LMF2, Lipase maturation factor, Sus scrofa [F1RXT9]

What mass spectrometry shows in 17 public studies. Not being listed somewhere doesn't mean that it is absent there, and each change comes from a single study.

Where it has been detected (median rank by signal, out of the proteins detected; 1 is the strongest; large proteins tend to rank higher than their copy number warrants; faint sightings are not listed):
- duodenum: #630 of 3500 (1 study)
- ileum: #660 of 3300 (1 study)
- stomach pylorus: #660 of 3000 (1 study)
- proximal colon: #960 of 3500 (1 study)
- jejunum: #960 of 3500 (1 study)
- cecum: #990 of 3500 (1 study)
- oocytes: #730 of 1700 (1 study)
- artery: #860 of 2100 (1 study)
- liver: #1400 of 5600 (1 study)
- distal colon: #1100 of 3200 (1 study)
- pancreas: #1800 of 6500 (2 studies, 1100 to 2500)
- anterior pituitary cells: #2000 of 6400 (1 study)
- pancreatic ductal organoids: #2400 of 8300 (1 study)
- pituitary gland: #2300 of 6400 (1 study)
- granulosa cells: #1800 of 3700 (2 studies, 750 to 2800)
- breast: #1500 of 2200 (1 study)
- lung: #2900 of 6100 (1 study)
- lung: #2700 of 4600 (1 study)
- kidney: #2300 of 3300 (1 study)
- endometrium: #2900 of 5100 (1 study)
- left atrium: #3000 of 5200 (1 study)
- longissimus dorsi muscle: #3200 of 5100 (1 study)
- right ventricle: #3500 of 5000 (1 study)
- right atrium: #3600 of 5200 (1 study)